## GPD2 Glycerol-3-phosphate dehydrogenase, Sus scrofa

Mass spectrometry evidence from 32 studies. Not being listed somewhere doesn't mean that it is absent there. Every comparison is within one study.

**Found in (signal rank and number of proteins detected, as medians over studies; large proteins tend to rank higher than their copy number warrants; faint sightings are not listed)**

• anterior pituitary cells	#31 of 6400 (1 study)
• pituitary gland	#220 of 6400 (1 study)
• cerebral cortex	#270 of 4600 (1 study)
• caudate nucleus	#350 of 5100 (1 study)
• right ventricle	#360 of 5000 (1 study)
• IPEC-J2 cells	#240 of 2000 (1 study)
• sperm	#220 of 1700 (1 study)
• left ventricle	#380 of 5000 (1 study)
• IPEC-J2 cells (Sus scrofa with Salmonella enterica)	#260 of 2100 (1 study)
• left atrium	#410 of 5200 (1 study)
• sperm	#220 of 1500 (2 studies, 130 to 320)
• proximal colon	#360 of 3500 (1 study)
• stomach fundus	#350 of 2400 (1 study)
• distal colon	#430 of 3200 (1 study)
• right atrium	#560 of 5200 (1 study)
• endometrium	#560 of 5100 (1 study)
• stomach pylorus	#500 of 3000 (1 study)
• pancreatic ductal organoids	#930 of 8300 (1 study)
• longissimus dorsi muscle	#760 of 5100 (1 study)
• peripheral blood mononuclear cells	#620 of 2800 (1 study)
• cecum	#710 of 3500 (1 study)
• lung upper lobe	#660 of 2900 (1 study)
• lung lower lobe	#690 of 3200 (1 study)
• lung	#810 of 4200 (2 studies, 640 to 980)
• jejunum	#760 of 3500 (1 study)
• bladder urothelium	#290 of 490 (1 study)
• ileum	#750 of 3300 (1 study)
• skeletal muscle	#570 of 1900 (2 studies, 400 to 740)
• granulosa cells	#740 of 3100 (1 study)
• fermented sausage (Sus scrofa with Lactococcus lactis)	#640 of 1900 (1 study)
• vocal fold	#630 of 1600 (1 study)
• lung	#1100 of 4600 (1 study)
• artery	#880 of 2100 (1 study)
• jejunum	#820 of 1300 (1 study)
• heart left ventricle	#1400 of 3500 (1 study)
• airway leukocytes	#1200 of 2400 (1 study)
• breast	#1100 of 2200 (1 study)
• kidney	#1400 of 3300 (1 study)
• heart	#1300 of 2400 (1 study)
• liver	#3000 of 5600 (1 study)
• pancreas	#3600 of 6500 (2 studies, 2900 to 4400)

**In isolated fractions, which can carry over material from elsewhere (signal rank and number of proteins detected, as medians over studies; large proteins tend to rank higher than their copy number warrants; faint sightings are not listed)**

• gastric parietal cells, stimulation-associated vesicles	#560 of 2400 (1 study)

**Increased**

• 6 months vs 0 months old, large-body Lijiang pigs, in longissimus dorsi muscle of large-body Lijiang pigs: 3.1× (n=3)
• 6 months vs 0 months old, small-body Lijiang pigs, in longissimus dorsi muscle of small-body Lijiang pigs: 2.5× (n=3)

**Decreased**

• PEDV infection vs uninfected control, in jejunum of 7-day-old piglets: 1.7× (n=7)